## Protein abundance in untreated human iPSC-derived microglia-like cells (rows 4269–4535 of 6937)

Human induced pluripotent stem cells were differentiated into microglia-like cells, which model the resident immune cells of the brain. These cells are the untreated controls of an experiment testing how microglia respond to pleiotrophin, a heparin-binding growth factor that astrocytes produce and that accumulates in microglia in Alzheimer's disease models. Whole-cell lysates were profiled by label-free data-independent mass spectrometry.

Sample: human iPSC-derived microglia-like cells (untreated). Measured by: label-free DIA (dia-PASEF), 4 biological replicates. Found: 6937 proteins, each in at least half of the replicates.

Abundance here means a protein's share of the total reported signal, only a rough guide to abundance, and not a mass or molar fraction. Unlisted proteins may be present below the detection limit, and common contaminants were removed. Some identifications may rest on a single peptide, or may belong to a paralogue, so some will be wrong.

4269. XRN1 (5'-3' exoribonuclease 1) [Q8IZH2] — 16 ppm
4270. CHST14 (Carbohydrate sulfotransferase 14) [Q8NCH0] — 16 ppm
4271. MTMR10 (Myotubularin-related protein 10) [Q9NXD2] — 16 ppm
4272. TRMT1 (tRNA (guanine(26)-N(2))-dimethyltransferase) [Q9NXH9] — 16 ppm
4273. ANKS1A (Ankyrin repeat and SAM domain-containing protein 1A) [Q92625] — 16 ppm
4274. FAM91A1 (Protein FAM91A1) [Q658Y4] — 16 ppm
4275. DOCK5 (Dedicator of cytokinesis protein 5) [Q9H7D0] — 16 ppm
4276. COG5 (Conserved oligomeric Golgi complex subunit 5) [Q9UP83] — 16 ppm
4277. EP400 (E1A-binding protein p400) [Q96L91] — 16 ppm
4278. FAR1 (Fatty acyl-CoA reductase 1) [Q8WVX9] — 16 ppm
4279. MKRN2 (E3 ubiquitin-protein ligase makorin-2) [Q9H000] — 16 ppm
4280. BRAP (BRCA1-associated protein) [Q7Z569] — 16 ppm
4281. ATL2 (Atlastin-2) [Q8NHH9] — 16 ppm
4282. RIDA (2-iminobutanoate/2-iminopropanoate deaminase) [P52758] — 16 ppm
4283. ATXN2 (Ataxin-2) [Q99700] — 16 ppm
4284. TBC1D2B (TBC1 domain family member 2B) [Q9UPU7] — 16 ppm
4285. RNF123 (E3 ubiquitin-protein ligase RNF123) [Q5XPI4] — 16 ppm
4286. GEMIN4 (Gem-associated protein 4) [P57678] — 16 ppm
4287. ABHD6 (Monoacylglycerol lipase ABHD6) [Q9BV23] — 16 ppm
4288. DCAKD (Dephospho-CoA kinase domain-containing protein) [Q8WVC6] — 16 ppm
4289. TRIP11 (Thyroid receptor-interacting protein 11) [Q15643] — 16 ppm
4290. XYLB (Xylulose kinase) [O75191] — 16 ppm
4291. UBXN4 (UBX domain-containing protein 4) [Q92575] — 16 ppm
4292. TMED8 (Protein TMED8) [Q6PL24] — 16 ppm
4293. ALG3 (Dol-P-Man:Man(5)GlcNAc(2)-PP-Dol alpha-1,3-mannosyltransferase) [Q92685] — 16 ppm
4294. TONSL (Tonsoku-like protein) [Q96HA7] — 16 ppm
4295. TUT7 (Terminal uridylyltransferase 7) [Q5VYS8] — 16 ppm
4296. PTMS (Parathymosin) [P20962] — 16 ppm, detected in 3 of 4
4297. SAP30BP (SAP30-binding protein) [Q9UHR5] — 16 ppm
4298. GPCPD1 (Glycerophosphocholine phosphodiesterase GPCPD1) [Q9NPB8] — 16 ppm
4299. SP100 (Nuclear autoantigen Sp-100) [P23497] — 16 ppm
4300. PGS1 (CDP-diacylglycerol--glycerol-3-phosphate 3-phosphatidyltransferase, mitochondrial) [Q32NB8] — 16 ppm
4301. HSD17B14 (L-fucose dehydrogenase) [Q9BPX1] — 16 ppm
4302. IGFLR1 (IGF-like family receptor 1) [Q9H665] — 16 ppm
4303. TSC1 (Hamartin) [Q92574] — 16 ppm
4304. KLHL22 (Kelch-like protein 22) [Q53GT1] — 16 ppm
4305. TCF25 (Ribosome quality control complex subunit TCF25) [Q9BQ70] — 16 ppm
4306. RAB33B (Ras-related protein Rab-33B) [Q9H082] — 16 ppm
4307. THUMPD3 (tRNA (guanine(6)-N(2))-methyltransferase THUMP3) [Q9BV44] — 16 ppm
4308. PCBP3 (Poly(rC)-binding protein 3) [P57721] — 16 ppm
4309. DAP (Death-associated protein 1) [P51397] — 16 ppm
4310. ASRGL1 (Isoaspartyl peptidase/L-asparaginase) [Q7L266] — 16 ppm
4311. ARFIP2 (Arfaptin-2) [P53365] — 16 ppm
4312. THAP11 (THAP domain-containing protein 11) [Q96EK4] — 15 ppm
4313. RBMS1 (RNA-binding motif, single-stranded-interacting protein 1) [P29558] — 15 ppm
4314. TOE1 (Target of EGR1 protein 1) [Q96GM8] — 15 ppm
4315. CLN8 (Protein CLN8) [Q9UBY8] — 15 ppm
4316. KIF1B (Kinesin-like protein KIF1B) [O60333] — 15 ppm
4317. MSH3 (DNA mismatch repair protein Msh3) [P20585] — 15 ppm
4318. ZCCHC3 (Zinc finger CCHC domain-containing protein 3) [Q9NUD5] — 15 ppm
4319. TEP1 (Telomerase protein component 1) [Q99973] — 15 ppm
4320. ANO10 (Anoctamin-10) [Q9NW15] — 15 ppm
4321. AP3S2 (AP-3 complex subunit sigma-2) [P59780] — 15 ppm
4322. CDK7 (Cyclin-dependent kinase 7) [P50613] — 15 ppm
4323. NDUFAB1 (Acyl carrier protein, mitochondrial) [O14561] — 15 ppm
4324. PPP1R9A (Neurabin-1) [Q9ULJ8] — 15 ppm
4325. HINT2 (Adenosine 5'-monophosphoramidase HINT2) [Q9BX68] — 15 ppm
4326. CKAP4 (Cytoskeleton-associated protein 4) [Q07065] — 15 ppm
4327. OSTM1 (Osteopetrosis-associated transmembrane protein 1) [Q86WC4] — 15 ppm
4328. ZNF787 (Zinc finger protein 787) [Q6DD87] — 15 ppm
4329. TAF10 (Transcription initiation factor TFIID subunit 10) [Q12962] — 15 ppm
4330. SLC35E1 (Solute carrier family 35 member E1) [Q96K37] — 15 ppm
4331. SMPDL3B (Acid sphingomyelinase-like phosphodiesterase 3b) [Q92485] — 15 ppm
4332. IKBKE (Inhibitor of nuclear factor kappa-B kinase subunit epsilon) [Q14164] — 15 ppm
4333. GALT (Galactose-1-phosphate uridylyltransferase) [P07902] — 15 ppm
4334. SCFD2 (Sec1 family domain-containing protein 2) [Q8WU76] — 15 ppm
4335. SUOX (Sulfite oxidase, mitochondrial) [P51687] — 15 ppm
4336. ATG101 (Autophagy-related protein 101) [Q9BSB4] — 15 ppm
4337. LPL (Lipoprotein lipase) [P06858] — 15 ppm
4338. MON1B (Vacuolar fusion protein MON1 homolog B) [Q7L1V2] — 15 ppm
4339. SETDB1 (Histone-lysine N-methyltransferase SETDB1) [Q15047] — 15 ppm
4340. ZFAND6 (AN1-type zinc finger protein 6) [Q6FIF0] — 15 ppm
4341. GOLGA2 (Golgin subfamily A member 2) [Q08379] — 15 ppm
4342. ARID3A (AT-rich interactive domain-containing protein 3A) [Q99856] — 15 ppm
4343. PIK3C2B (Phosphatidylinositol 4-phosphate 3-kinase C2 domain-containing subunit beta) [O00750] — 15 ppm
4344. COMMD2 (COMM domain-containing protein 2) [Q86X83] — 15 ppm
4345. CIAO3 (Cytosolic iron-sulfur assembly component 3) [Q9H6Q4] — 15 ppm
4346. TRADD (Tumor necrosis factor receptor type 1-associated DEATH domain protein) [Q15628] — 15 ppm
4347. MFSD10 (Major facilitator superfamily domain-containing protein 10) [Q14728] — 15 ppm
4348. SIGLEC9 (Sialic acid-binding Ig-like lectin 9) [Q9Y336] — 15 ppm
4349. ABCB8 (Mitochondrial potassium channel ATP-binding subunit) [Q9NUT2] — 15 ppm
4350. LRMDA (Leucine-rich melanocyte differentiation-associated protein) [Q9H2I8] — 15 ppm
4351. PEA15 (Astrocytic phosphoprotein PEA-15) [Q15121] — 15 ppm
4352. CCM2 (Cerebral cavernous malformations 2 protein) [Q9BSQ5] — 15 ppm
4353. DEPDC5 (GATOR1 complex protein DEPDC5) [O75140] — 15 ppm
4354. DPF2 (Zinc finger protein ubi-d4) [Q92785] — 15 ppm
4355. DYRK1A (Dual specificity tyrosine-phosphorylation-regulated kinase 1A) [Q13627] — 15 ppm
4356. RAB2B (Ras-related protein Rab-2B) [Q8WUD1] — 15 ppm
4357. ZNF638 (Zinc finger protein 638) [Q14966] — 15 ppm
4358. KIAA0319L (Dyslexia-associated protein KIAA0319-like protein) [Q8IZA0] — 15 ppm
4359. BRAT1 (Integrator complex assembly factor BRAT1) [Q6PJG6] — 15 ppm
4360. TNPO2 (Transportin-2) [O14787] — 15 ppm
4361. PIK3R5 (Phosphoinositide 3-kinase regulatory subunit 5) [Q8WYR1] — 15 ppm
4362. NCBP3 (Nuclear cap-binding protein subunit 3) [Q53F19] — 15 ppm
4363. NUP153 (Nuclear pore complex protein Nup153) [P49790] — 15 ppm
4364. LYAR (Cell growth-regulating nucleolar protein) [Q9NX58] — 15 ppm
4365. STX18 (Syntaxin-18) [Q9P2W9] — 15 ppm
4366. ADCK1 (AarF domain-containing protein kinase 1) [Q86TW2] — 15 ppm
4367. DCP1A (mRNA-decapping enzyme 1A) [Q9NPI6] — 15 ppm
4368. TFIP11 (Tuftelin-interacting protein 11) [Q9UBB9] — 15 ppm
4369. GORASP2 (Golgi reassembly-stacking protein 2) [Q9H8Y8] — 15 ppm
4370. PCM1 (Pericentriolar material 1 protein) [Q15154] — 15 ppm
4371. PHAF1 (Phagosome assembly factor 1) [Q9BSU1] — 15 ppm
4372. EXOSC7 (Exosome complex component RRP42) [Q15024] — 15 ppm
4373. MTHFSD (Methenyltetrahydrofolate synthase domain-containing protein) [Q2M296] — 15 ppm
4374. NOL6 (Nucleolar protein 6) [Q9H6R4] — 15 ppm
4375. TFB1M (Dimethyladenosine transferase 1, mitochondrial) [Q8WVM0] — 15 ppm
4376. DNAJC2 (DnaJ homolog subfamily C member 2) [Q99543] — 15 ppm
4377. ARMC10 (Armadillo repeat-containing protein 10) [Q8N2F6] — 15 ppm
4378. ATP7A (Copper-transporting ATPase 1) [Q04656] — 15 ppm
4379. ARHGAP12 (Rho GTPase-activating protein 12) [Q8IWW6] — 15 ppm
4380. C3AR1 (C3a anaphylatoxin chemotactic receptor) [Q16581] — 15 ppm
4381. MGME1 (Mitochondrial genome maintenance exonuclease 1) [Q9BQP7] — 15 ppm
4382. PHF14 (PHD finger protein 14) [O94880] — 15 ppm
4383. PANK2 (Pantothenate kinase 2, mitochondrial) [Q9BZ23] — 15 ppm
4384. HELZ (Probable helicase with zinc finger domain) [P42694] — 15 ppm
4385. FDFT1 (Squalene synthase) [P37268] — 15 ppm
4386. ZC3H18 (Zinc finger CCCH domain-containing protein 18) [Q86VM9] — 15 ppm
4387. RABL2A (Rab-like protein 2A) [Q9UBK7] — 15 ppm
4388. UTP20 (Small subunit processome component 20 homolog) [O75691] — 15 ppm
4389. RBMXL1 (RNA binding motif protein, X-linked-like-1) [Q96E39] — 15 ppm
4390. FGR (Tyrosine-protein kinase Fgr) [P09769] — 15 ppm
4391. USP46 (Ubiquitin carboxyl-terminal hydrolase 46) [P62068] — 15 ppm
4392. DYRK1B (Dual specificity tyrosine-phosphorylation-regulated kinase 1B) [Q9Y463] — 15 ppm
4393. MAN1B1 (Endoplasmic reticulum mannosyl-oligosaccharide 1,2-alpha-mannosidase) [Q9UKM7] — 15 ppm
4394. RGS14 (Regulator of G-protein signaling 14) [O43566] — 15 ppm
4395. TIAL1 (Nucleolysin TIAR) [Q01085] — 15 ppm
4396. ARHGEF12 (Rho guanine nucleotide exchange factor 12) [Q9NZN5] — 15 ppm
4397. ANKH (Mineralization regulator ANKH) [Q9HCJ1] — 15 ppm
4398. WDR6 (tRNA (34-2'-O)-methyltransferase regulator WDR6) [Q9NNW5] — 15 ppm
4399. DENND5B (DENN domain-containing protein 5B) [Q6ZUT9] — 15 ppm
4400. TREM2 (Triggering receptor expressed on myeloid cells 2) [Q9NZC2] — 15 ppm
4401. ADAM9 (Disintegrin and metalloproteinase domain-containing protein 9) [Q13443] — 15 ppm
4402. CTTNBP2 (Cortactin-binding protein 2) [Q8WZ74] — 15 ppm
4403. MAP1B (Microtubule-associated protein 1B) [P46821] — 15 ppm, detected in 3 of 4
4404. SMARCAL1 (SWI/SNF-related matrix-associated actin-dependent regulator of chromatin subfamily A-like protein 1) [Q9NZC9] — 15 ppm
4405. MGA (MAX gene-associated protein) [Q8IWI9] — 15 ppm
4406. IRF4 (Interferon regulatory factor 4) [Q15306] — 15 ppm
4407. INO80C (INO80 complex subunit C) [Q6PI98] — 15 ppm
4408. MTMR9 (Myotubularin-related protein 9) [Q96QG7] — 15 ppm
4409. COG4 (Conserved oligomeric Golgi complex subunit 4) [Q9H9E3] — 15 ppm
4410. TTC19 (Tetratricopeptide repeat protein 19, mitochondrial) [Q6DKK2] — 15 ppm
4411. GOLPH3L (Golgi phosphoprotein 3-like) [Q9H4A5] — 15 ppm
4412. PEX16 (Peroxisomal membrane protein PEX16) [Q9Y5Y5] — 15 ppm
4413. HDDC3 (Guanosine-3',5'-bis(diphosphate) 3'-pyrophosphohydrolase MESH1) [Q8N4P3] — 15 ppm
4414. CTDSPL2 (CTD small phosphatase-like protein 2) [Q05D32] — 15 ppm
4415. NDOR1 (NADPH-dependent diflavin oxidoreductase 1) [Q9UHB4] — 15 ppm
4416. D2HGDH (D-2-hydroxyglutarate dehydrogenase, mitochondrial) [Q8N465] — 15 ppm
4417. USF2 (Upstream stimulatory factor 2) [Q15853] — 15 ppm
4418. GTF3C4 (General transcription factor 3C polypeptide 4) [Q9UKN8] — 15 ppm
4419. XPC (DNA repair protein complementing XP-C cells) [Q01831] — 15 ppm
4420. STAM2 (Signal transducing adapter molecule 2) [O75886] — 15 ppm
4421. MPO (Myeloperoxidase) [P05164] — 15 ppm
4422. ARG2 (Arginase-2, mitochondrial) [P78540] — 15 ppm
4423. F13A1 (Coagulation factor XIII A chain) [P00488] — 15 ppm
4424. P2RX7 (P2X purinoceptor 7) [Q99572] — 15 ppm
4425. LRRC41 (Leucine-rich repeat-containing protein 41) [Q15345] — 15 ppm
4426. TJAP1 (Tight junction-associated protein 1) [Q5JTD0] — 15 ppm
4427. ORC5 (Origin recognition complex subunit 5) [O43913] — 15 ppm
4428. ADCY7 (Adenylate cyclase type 7) [P51828] — 14 ppm
4429. LRCH3 (DISP complex protein LRCH3) [Q96II8] — 14 ppm
4430. LRWD1 (Leucine-rich repeat and WD repeat-containing protein 1) [Q9UFC0] — 14 ppm
4431. PPP4R1 (Serine/threonine-protein phosphatase 4 regulatory subunit 1) [Q8TF05] — 14 ppm
4432. WDR59 (GATOR2 complex protein WDR59) [Q6PJI9] — 14 ppm
4433. ATP9B (Probable phospholipid-transporting ATPase IIB) [O43861] — 14 ppm
4434. IRGQ (Immunity-related GTPase family Q protein) [Q8WZA9] — 14 ppm
4435. DECR2 (Peroxisomal 2,4-dienoyl-CoA reductase [(3E)-enoyl-CoA-producing]) [Q9NUI1] — 14 ppm
4436. THUMPD1 (THUMP domain-containing protein 1) [Q9NXG2] — 14 ppm
4437. COX14 (Cytochrome c oxidase assembly protein COX14) [Q96I36] — 14 ppm, detected in 3 of 4
4438. CHUK (Inhibitor of nuclear factor kappa-B kinase subunit alpha) [O15111] — 14 ppm
4439. RFC3 (Replication factor C subunit 3) [P40938] — 14 ppm
4440. MSMO1 (Methylsterol monooxygenase 1) [Q15800] — 14 ppm
4441. RBM27 (RNA-binding protein 27) [Q9P2N5] — 14 ppm
4442. SRFBP1 (Serum response factor-binding protein 1) [Q8NEF9] — 14 ppm
4443. YLPM1 (YLP motif-containing protein 1) [P49750] — 14 ppm
4444. NUDT4 (Diphosphoinositol polyphosphate phosphohydrolase 2) [Q9NZJ9] — 14 ppm
4445. ARMC6 (Armadillo repeat-containing protein 6) [Q6NXE6] — 14 ppm
4446. NXT2 (NTF2-related export protein 2) [Q9NPJ8] — 14 ppm
4447. POLG (DNA polymerase subunit gamma-1) [P54098] — 14 ppm
4448. DSCC1 (Sister chromatid cohesion protein DCC1) [Q9BVC3] — 14 ppm
4449. CNNM4 (Metal transporter CNNM4) [Q6P4Q7] — 14 ppm
4450. TSPAN31 (Tetraspanin-31) [Q12999] — 14 ppm
4451. SLA (Src-like-adapter) [Q13239] — 14 ppm
4452. CD68 (Macrosialin) [P34810] — 14 ppm
4453. PDCL (Phosducin-like protein) [Q13371] — 14 ppm
4454. AVL9 (Late secretory pathway protein AVL9 homolog) [Q8NBF6] — 14 ppm
4455. BCL2L13 (Bcl-2-like protein 13) [Q9BXK5] — 14 ppm
4456. SASH1 (SAM and SH3 domain-containing protein 1) [O94885] — 14 ppm
4457. SOS1 (Son of sevenless homolog 1) [Q07889] — 14 ppm
4458. PRUNE1 (Exopolyphosphatase PRUNE1) [Q86TP1] — 14 ppm
4459. SMG8 (Nonsense-mediated mRNA decay factor SMG8) [Q8ND04] — 14 ppm
4460. ANKZF1 (tRNA endonuclease ANKZF1) [Q9H8Y5] — 14 ppm
4461. TRIM24 (Transcription intermediary factor 1-alpha) [O15164] — 14 ppm
4462. FCF1 (rRNA-processing protein FCF1 homolog) [Q9Y324] — 14 ppm
4463. MRPL10 (Large ribosomal subunit protein uL10m) [Q7Z7H8] — 14 ppm
4464. RPP25L (Ribonuclease P protein subunit p25-like protein) [Q8N5L8] — 14 ppm
4465. RBM17 (Splicing factor 45) [Q96I25] — 14 ppm
4466. SATB2 (DNA-binding protein SATB2) [Q9UPW6] — 14 ppm
4467. NUBPL (Iron-sulfur cluster transfer protein NUBPL) [Q8TB37] — 14 ppm
4468. MITD1 (MIT domain-containing protein 1) [Q8WV92] — 14 ppm
4469. AP5B1 (AP-5 complex subunit beta-1) [Q2VPB7] — 14 ppm
4470. FAM120B (Constitutive coactivator of peroxisome proliferator-activated receptor gamma) [Q96EK7] — 14 ppm
4471. RIPOR1 (Rho family-interacting cell polarization regulator 1) [Q6ZS17] — 14 ppm
4472. IPO11 (Importin-11) [Q9UI26] — 14 ppm
4473. ARID1B (AT-rich interactive domain-containing protein 1B) [Q8NFD5] — 14 ppm
4474. MFNG (Beta-1,3-N-acetylglucosaminyltransferase manic fringe) [O00587] — 14 ppm
4475. HEATR5A (HEAT repeat-containing protein 5A) [Q86XA9] — 14 ppm
4476. CGGBP1 (CGG triplet repeat-binding protein 1) [Q9UFW8] — 14 ppm
4477. UBR1 (E3 ubiquitin-protein ligase UBR1) [Q8IWV7] — 14 ppm
4478. TMEM19 (Transmembrane protein 19) [Q96HH6] — 14 ppm
4479. ANKRD13D (Ankyrin repeat domain-containing protein 13D) [Q6ZTN6] — 14 ppm
4480. TUSC2 (Tumor suppressor candidate 2) [O75896] — 14 ppm
4481. TAB1 (TGF-beta-activated kinase 1 and MAP3K7-binding protein 1) [Q15750] — 14 ppm
4482. OSBPL2 (Oxysterol-binding protein-related protein 2) [Q9H1P3] — 14 ppm
4483. UBE2R2 (Ubiquitin-conjugating enzyme E2 R2) [Q712K3] — 14 ppm
4484. MMAA (Methylmalonic aciduria type A protein, mitochondrial) [Q8IVH4] — 14 ppm
4485. PCBP4 (Poly(rC)-binding protein 4) [P57723] — 14 ppm
4486. TRMT112 (Multifunctional methyltransferase subunit TRM112-like protein) [Q9UI30] — 14 ppm
4487. RALBP1 (RalA-binding protein 1) [Q15311] — 14 ppm
4488. ZMIZ1 (Zinc finger MIZ domain-containing protein 1) [Q9ULJ6] — 14 ppm
4489. WASHC3 (WASH complex subunit 3) [Q9Y3C0] — 14 ppm
4490. PILRA (Paired immunoglobulin-like type 2 receptor alpha) [Q9UKJ1] — 14 ppm
4491. CP (Ceruloplasmin) [P00450] — 14 ppm
4492. DIDO1 (Death-inducer obliterator 1) [Q9BTC0] — 14 ppm
4493. GLE1 (mRNA export factor GLE1) [Q53GS7] — 14 ppm
4494. CCNC (Cyclin-C) [P24863] — 14 ppm
4495. CDK19 (Cyclin-dependent kinase 19) [Q9BWU1] — 14 ppm
4496. SOWAHD (Ankyrin repeat domain-containing protein SOWAHD) [A6NJG2] — 14 ppm
4497. YEATS4 (YEATS domain-containing protein 4) [O95619] — 14 ppm
4498. SBF1 (Myotubularin-related protein 5) [O95248] — 14 ppm
4499. VTI1A (Vesicle transport through interaction with t-SNAREs homolog 1A) [Q96AJ9] — 14 ppm
4500. ZNF598 (E3 ubiquitin-protein ligase ZNF598) [Q86UK7] — 14 ppm
4501. OSGEPL1 (tRNA N6-adenosine threonylcarbamoyltransferase, mitochondrial) [Q9H4B0] — 14 ppm
4502. SLC39A6 (Zinc transporter ZIP6) [Q13433] — 14 ppm
4503. TP53I11 (Tumor protein p53-inducible protein 11) [O14683] — 14 ppm
4504. LPAR1 (Lysophosphatidic acid receptor 1) [Q92633] — 14 ppm
4505. BCL2L1 (Bcl-2-like protein 1) [Q07817] — 14 ppm
4506. S100A13 (Protein S100-A13) [Q99584] — 14 ppm
4507. PHIP (PH-interacting protein) [Q8WWQ0] — 14 ppm
4508. NAB2 (NGFI-A-binding protein 2) [Q15742] — 14 ppm
4509. RRP1B (Ribosomal RNA processing protein 1 homolog B) [Q14684] — 14 ppm
4510. MPHOSPH10 (U3 small nucleolar ribonucleoprotein protein MPP10) [O00566] — 14 ppm
4511. WDR24 (GATOR2 complex protein WDR24) [Q96S15] — 14 ppm
4512. CD93 (Complement component C1q receptor) [Q9NPY3] — 14 ppm
4513. BAZ2B (Bromodomain adjacent to zinc finger domain protein 2B) [Q9UIF8] — 14 ppm
4514. EHHADH (Peroxisomal bifunctional enzyme) [Q08426] — 14 ppm
4515. TRAF3 (TNF receptor-associated factor 3) [Q13114] — 14 ppm
4516. RPAP3 (RNA polymerase II-associated protein 3) [Q9H6T3] — 14 ppm
4517. COX15 (Heme A synthase COX15) [Q7KZN9] — 14 ppm
4518. ICOSLG (ICOS ligand) [O75144] — 14 ppm
4519. SNRNP27 (U4/U6.U5 small nuclear ribonucleoprotein 27 kDa protein) [Q8WVK2] — 14 ppm
4520. CXCR2 (C-X-C chemokine receptor type 2) [P25025] — 14 ppm
4521. SLC9A6 (Sodium/hydrogen exchanger 6) [Q92581] — 14 ppm
4522. SLC25A17 (Peroxisomal membrane protein PMP34) [O43808] — 14 ppm
4523. CASP7 (Caspase-7) [P55210] — 14 ppm
4524. GABARAPL1 (Gamma-aminobutyric acid receptor-associated protein-like 1) [Q9H0R8] — 14 ppm
4525. MAPK13 (Mitogen-activated protein kinase 13) [O15264] — 14 ppm
4526. USP6NL (USP6 N-terminal-like protein) [Q92738] — 14 ppm
4527. MED20 (Mediator of RNA polymerase II transcription subunit 20) [Q9H944] — 14 ppm
4528. RGL2 (Ral guanine nucleotide dissociation stimulator-like 2) [O15211] — 14 ppm
4529. ARL5A (ADP-ribosylation factor-like protein 5A) [Q9Y689] — 14 ppm
4530. ZC3HC1 (Zinc finger C3HC-type protein 1) [Q86WB0] — 14 ppm
4531. PAH (Phenylalanine-4-hydroxylase) [P00439] — 14 ppm
4532. RAB34 (Ras-related protein Rab-34) [Q9BZG1] — 14 ppm
4533. MEF2D (Myocyte-specific enhancer factor 2D) [Q14814] — 14 ppm
4534. RETN (Resistin) [Q9HD89] — 14 ppm
4535. TAX1BP3 (Tax1-binding protein 3) [O14907] — 14 ppm